Title: ndufa9a (NADH dehydrogenase [ubiquinone] 1 alpha subcomplex subunit 9, mitochondrial) in Danio rerio

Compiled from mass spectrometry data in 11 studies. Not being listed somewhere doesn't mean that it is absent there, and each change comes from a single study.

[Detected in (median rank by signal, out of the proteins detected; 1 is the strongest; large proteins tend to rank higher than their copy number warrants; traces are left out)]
- ventricle; no. 150 of 5000 (1 study)
- atrium; no. 190 of 5300 (1 study)
- heart atrium; no. 180 of 830 (1 study)
- heart; no. 240 of 1200 (1 study)
- larval trunk; no. 560 of 5700 (1 study)
- eye; no. 480 of 2700 (1 study)
- sperm; no. 650 of 4700 (1 study)
- heart ventricle; no. 260 of 440 (1 study)
- embryo; no. 1300 of 3800 (1 study)
- PAC2 cells; no. 1800 of 6400 (1 study)
- endothelial cells; no. 1000 of 2000 (1 study)

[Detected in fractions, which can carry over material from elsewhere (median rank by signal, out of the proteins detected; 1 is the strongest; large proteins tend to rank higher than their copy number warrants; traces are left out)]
- skeletal muscle, mitochondria; no. 130 of 1100 (1 study)
- retina photoreceptors, outer segments; no. 310 of 1000 (1 study)

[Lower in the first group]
- bbs1 knockout vs wild type, in whole eyes of adult zebrafish: 1.7-fold (n=4)